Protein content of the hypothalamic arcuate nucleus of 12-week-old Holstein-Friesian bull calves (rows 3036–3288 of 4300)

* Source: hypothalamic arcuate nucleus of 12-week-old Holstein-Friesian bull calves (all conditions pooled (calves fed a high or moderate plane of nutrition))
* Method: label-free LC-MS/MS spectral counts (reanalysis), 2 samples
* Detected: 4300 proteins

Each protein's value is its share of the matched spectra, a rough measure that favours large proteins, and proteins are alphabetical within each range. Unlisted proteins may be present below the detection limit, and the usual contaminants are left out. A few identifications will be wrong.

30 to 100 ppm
Ig-like domain-containing protein (A0A3Q1LPG0); small monomeric GTPase (A0AAA9SGM6); NADH dehydrogenase [ubiquinone] 1 alpha subcomplex subunit 3 (A0AAF6YRD4); Angio-associated migratory cell protein (AAMP); Multidrug resistance-associated protein 1 (ABCC1); Lysophosphatidic acid phosphatase type 6 (ACP6); Beta-centractin (ACTR1B); ADAM metallopeptidase domain 23 (ADAM23); Adipose-secreted signaling protein (ADISSP); Arf-GAP with GTPase, ANK repeat and PH domain-containing protein 1 (AGAP1); Arf-GAP with GTPase, ANK repeat and PH domain-containing protein 2 (AGAP2); 1-acyl-sn-glycerol-3-phosphate acyltransferase delta (AGPAT4); Alkylglycerone-phosphate synthase (AGPS); Ferroptosis suppressor protein 1 (AIFM2); Aminoacyl tRNA synthase complex-interacting multifunctional protein 2 (AIMP2); A-kinase anchoring protein 1 (AKAP1); Alkaline phosphatase, tissue-nonspecific isozyme (ALPL); Anoctamin (ANO10); Amyloid beta protein binding family A member 1 (APBA1).
ADP-ribosylation factor GTPase-activating protein 1 (ARFGAP1); Arginase-2, mitochondrial (ARG2); Rho GTPase-activating protein 36 (ARHGAP36); Rho guanine nucleotide exchange factor 1 (ARHGEF1); Armadillo repeat-containing protein 8 (ARMC8); Damage-control phosphatase ARMT1 (ARMT1); Beta-arrestin-2 (ARRB2); Cysteine protease ATG4B (ATG4B); BAG family molecular chaperone regulator 2 (BAG2); Large proline-rich protein BAG6 (BAG6); Branched-chain alpha-ketoacid dehydrogenase kinase (BCKDK); BolA-like protein 2 (BOLA2B); Lys-63-specific deubiquitinase BRCC36 (BRCC3); BRO1 domain-containing protein BROX (BROX); BTB domain containing 8 (BTBD8); Chromosome 10 C15orf48 homolog (C10H15orf48); Complement component C6 (C6); Complement component C7 (C7); Calmodulin regulated spectrin associated protein 1 (CAMSAP1).
Caspase-6 (CASP6); Caveolin-2 (CAV2); CACN subunit beta associated regulatory protein (CBARP); Monocyte differentiation antigen CD14 (CD14); CD63 antigen (CD63); CDP-diacylglycerol--inositol 3-phosphatidyltransferase (CDIPT); Ceramide transfer protein (CERT1); Chromatin target of PRMT1 protein (CHTOP); Chloride channel protein (CLCN3); Clustered mitochondria protein homolog (CLUH); Cytochrome c oxidase assembly factor 3 homolog, mitochondrial (COA3); Conserved oligomeric Golgi complex subunit 7 (COG7); COMM domain-containing protein 7 (COMMD7); Cellular retinoic acid-binding protein 2 (CRABP2); Casein kinase II subunit alpha' (CSNK2A2); Cystathionine gamma-lyase (CTH); Dipeptidyl peptidase 1 (CTSC); Cathepsin Z (CTSZ); Membrane-associated progesterone receptor component 1 (CYB5D2).
Disheveled-associated activator of morphogenesis 1 (DAAM1); DDB1- and CUL4-associated factor 7 (DCAF7); Diacylglycerol kinase alpha (DGKA); Protein diaphanous homolog 2 (DIAPH2); Discs large MAGUK scaffold protein 3 (DLG3); DnaJ homolog subfamily C member 2 (DNAJC2); Dual specificity phosphatase 28 (DUSP28); Eukaryotic translation initiation factor 4C (EIF1AX); Eukaryotic translation initiation factor 3 subunit G (EIF3G); Transcription and mRNA export factor ENY2 (ENY2); Epsin 2 (EPN2); Protein FAM162A (FAM162A); Fibulin-1 (FBLN1); F-box/LRR-repeat protein 16 (FBXL16); High affinity immunoglobulin gamma Fc receptor I (FCGR1A); Fetuin-B (FETUB); Fibroblast growth factor (FGF12); FHF complex subunit HOOK interacting protein 2A (FHIP2A); Pre-mRNA 3'-end-processing factor FIP1 (FIP1L1).
FLYWCH family member 2 (FLYWCH2); FUN14 domain-containing protein 2 (FUNDC2); GATA zinc finger domain containing 2B (GATAD2B); Glutamine amidotransferase-like class 1 domain-containing protein 1 (GATD1); Gamma-glutamylaminecyclotransferase (GGACT); Geranylgeranyl pyrophosphate synthase (GGPS1); Glutathione hydrolase 5 proenzyme (GGT5); GRB10 interacting GYF protein 2 (GIGYF2); G protein subunit alpha 12 (GNA12); Guanine nucleotide-binding protein G(I)/G(S)/G(O) subunit gamma-7 (GNG7); Glucosamine 6-phosphate N-acetyltransferase (GNPNAT1); Golgi integral membrane protein 4 (GOLIM4); Golgi phosphoprotein 3 (GOLPH3); Glycerol-3-phosphate dehydrogenase [NAD(+)], cytoplasmic (GPD1); GPRIN family member 3 (GPRIN3); Transcription initiation factor IIB (GTF2B); H6PD protein (H6PD); Protein Hikeshi (HIKESHI); Major histocompatibility complex, class II, DR beta 3 (HLA-DRB3).
Porphobilinogen deaminase (HMBS); Hydroxymethylglutaryl-CoA lyase, mitochondrial (HMGCL); Histamine N-methyltransferase (HNMT); Heterogeneous nuclear ribonucleoprotein H2 (HNRNPH2); Isoamyl acetate-hydrolyzing esterase 1 homolog (IAH1); IK cytokine (IK); Inhibitor of carbonic anhydrase (INHCA); Iron-sulfur cluster assembly 2 homolog, mitochondrial (ISCA2); Jupiter microtubule associated homolog 2 (JPT2); KN motif and ankyrin repeat domains 1 (KANK1); KH RNA binding domain containing, signal transduction associated 3 (KHDRBS3); L-2-hydroxyglutarate dehydrogenase, mitochondrial (L2HGDH); Ragulator complex protein LAMTOR2 (LAMTOR2); Lysocardiolipin acyltransferase 1 (LCLAT1); Inner nuclear membrane protein Man1 (LEMD3); Galectin-3-binding protein (LGALS3BP); Galectin-9 (LGALS9); Legumain (LGMN); Lysophosphatidylcholine acyltransferase 2 (LPCAT2).
U6 snRNA-associated Sm-like protein LSm3 (LSM3); Lymphocyte antigen 75 (LY75); MAP kinase-activated protein kinase 3 (MAPKAPK3); Multiple coagulation factor deficiency 2, ER cargo receptor complex subunit (MCFD2); Calcium uptake protein 1, mitochondrial (MICU1); Mitochondrial pyruvate carrier (MPC2); Multiple PDZ domain protein (MPDZ); MRPL41 protein (MRPL41); Small ribosomal subunit protein mS22 (MRPS22); Cytochrome c oxidase subunit 1 (MT-CO1); Metastasis associated 1 family member 2 (MTA2); Alpha-N-acetylgalactosaminidase (NAGA); N-acetyl-D-glucosamine kinase (NAGK); Nuclear cap-binding protein subunit 2 (NCBP2); Nuclear receptor coactivator 5 (NCOA5); Neuronal calcium sensor 1 (NCS1); NADH dehydrogenase [ubiquinone] 1 alpha subcomplex subunit 11 (NDUFA11); NADH dehydrogenase [ubiquinone] 1 beta subcomplex subunit 3 (NDUFB3); Nebulette (NEBL).
N-terminal EF-hand calcium binding protein 2 (NECAB2); Negative elongation factor complex member A (NELFA); Ribosome quality control complex subunit NEMF (NEMF); NIF3-like protein 1 (NIF3L1); Neuronal pentraxin 2 (NPTX2); Neuronal pentraxin receptor (NPTXR); Glucocorticoid receptor (NR3C1); 5'-nucleotidase (NT5C3B); 5'-nucleotidase domain containing 2 (NT5DC2); Neurotrimin (NTM); Cleavage and polyadenylation specificity factor subunit 5 (NUDT21); 2'-5' oligoadenylate synthase (OAS1X); 5-oxoprolinase (OPLAH); tRNA N6-adenosine threonylcarbamoyltransferase (OSGEP); Bifunctional 3'-phosphoadenosine 5'-phosphosulfate synthase 1 (PAPSS1); Calmodulin regulator protein PCP4 (PCP4); Phosphodiesterase (PDE3A); Retinal rod rhodopsin-sensitive cGMP 3',5'-cyclic phosphodiesterase subunit delta (PDE6D); Pyridoxal-dependent decarboxylase domain-containing protein 1 (PDXDC1).
Paternally-expressed gene 3 protein (PEG3); Protein pelota homolog (PELO); 6-phosphofructo-2-kinase/fructose-2,6-bisphosphatase 2 (PFKFB2); GPI inositol-deacylase (PGAP1); PH-interacting protein (PHIP); Phosphoinositide 3-kinase regulatory subunit 4 (PIK3R4); cAMP-dependent protein kinase inhibitor alpha (PKIA); Plexin domain containing 2 (PLXDC2); Podocalyxin (PODXL); DNA-directed RNA polymerases I, II, and III subunit RPABC3 (POLR2H); PTPRF interacting protein alpha 1 (PPFIA1); Protein phosphatase 1E (PPM1E); Protein phosphatase 1 regulatory subunit 1B (PPP1R1B); Protein phosphatase inhibitor 2 (PPP1R2); 5'-AMP-activated protein kinase subunit beta-1 (PRKAB1); Protein arginine N-methyltransferase 9 (PRMT9); Proteasome activator complex subunit 3 (PSME3); Tyrosine-protein phosphatase non-receptor type (PTPN1); Peptidyl-tRNA hydrolase 2, mitochondrial (PTRH2).
Queuosine 5'-phosphate N-glycosylase/hydrolase (QNG1); Rab11 family-interacting protein 1 (RAB11FIP1); Ras-related protein Rab-13 (RAB13); RAB22A protein (RAB22A); Ras-related protein Rab-8B (RAB8B); Rab5 GDP/GTP exchange factor (RABGEF1); Geranylgeranyl transferase type-2 subunit beta (RABGGTB); Rab-like protein 3 (RABL3); Retinoblastoma-binding protein 5 (RBBP5); Retinol dehydrogenase 13 (RDH13); Receptor expression-enhancing protein 2 (REEP2); Regulating synaptic membrane exocytosis 1 (RIMS1); Required for meiotic nuclear division 1 homolog (RMND1); E3 ubiquitin-protein ligase BRE1A (RNF20); E3 ubiquitin protein ligase (RNF40); Replication protein A 14 kDa subunit (RPA3); Large ribosomal subunit protein uL15 (RPL27A); Large ribosomal subunit protein eL32 (RPL32); Large ribosomal subunit protein eL42 (RPL36A).
Regulation of nuclear pre-mRNA domain-containing protein 1A (RPRD1A); Small ribosomal subunit protein uS10 (RPS20); NAD(+) hydrolase SARM1 (SARM1); Suppressor of cancer cell invasion (SCAI); Protein SCO2 homolog, mitochondrial (SCO2); Signal peptidase complex catalytic subunit SEC11 (SEC11C); Serine incorporator 1 (SERINC1); 14-3-3 protein sigma (SFN); Endophilin-B1 (SH3GLB1); Shisa family member 4 (SHISA4); SIX homeobox 2 (SIX2); Urea transporter 1 (SLC14A1); Monocarboxylate transporter 2 (SLC16A7); Solute carrier family 39 member 10 (SLC39A10); Anion exchange protein (SLC4A2); Transporter (SLC6A1); Small acidic protein (SMAP); U1 small nuclear ribonucleoprotein A (SNRPA); Small nuclear ribonucleoprotein polypeptide A' (SNRPA1).
Small nuclear ribonucleoprotein Sm D3 (SNRPD3); Sorting nexin (SNX18); Signal peptidase complex subunit 1 (SPCS1); Maspardin (SPG21); Serine palmitoyltransferase 1 (SPTLC1); Tyrosine-protein kinase (SRC); Signal recognition particle 9 kDa protein (SRP9); Serine and arginine rich splicing factor 11 (SRSF11); non-specific serine/threonine protein kinase (STK38L); Synaptic vesicle glycoprotein 2C (SV2C); Synaptogyrin-2 (SYNGR2); Synaptojanin-2-binding protein (SYNJ2BP); Synaptoporin (SYNPR); Antigen peptide transporter 1 (TAP1); Transcription factor 25 (TCF25); Teneurin-3 (TENM3); Threonine aldolase 1 (THA1); tRNA (guanine(6)-N(2))-methyltransferase THUMP3 (THUMPD3); TLE family member 4, transcriptional corepressor (TLE4).
Transmembrane 9 superfamily member (TM9SF2); Transmembrane protein 221 (TMEM221); Transmembrane protein 87A (TMEM87A); Thioredoxin-related transmembrane protein 2 (TMX2); Transportin 2 (TNPO2); Target of myb1 like 1 membrane trafficking protein (TOM1L1); E3 ubiquitin-protein ligase TRIM32 (TRIM32); TSC22 domain family protein 3 (TSC22D3); Tetraspanin (TSPAN9); Taxilin alpha (TXLNA); NEDD8-conjugating enzyme UBE2F (UBE2F); HECT-type E3 ubiquitin transferase (UBE3C); Ubiquitin conjugation factor E4 (UBE4B); Ubiquitin-fold modifier 1 (UFM1); Ubiquinol-cytochrome c reductase complex assembly factor 2 (UQCC2); Vesicle-associated membrane protein 3 (VAMP3); Vesicle-associated membrane protein 4 (VAMP4); Spermatogenesis-defective protein 39 homolog (VIPAS39); Vacuolar protein sorting-associated protein 28 homolog (VPS28).
Vacuolar protein sorting-associated protein 51 homolog (VPS51); Tryptophan--tRNA ligase, mitochondrial (WARS2); WD repeat-containing protein 26 (WDR26); ATPase WRNIP1 (WRNIP1); DNA repair protein XRCC1 (XRCC1); Zinc finger CCCH domain-containing protein 14 (ZC3H14).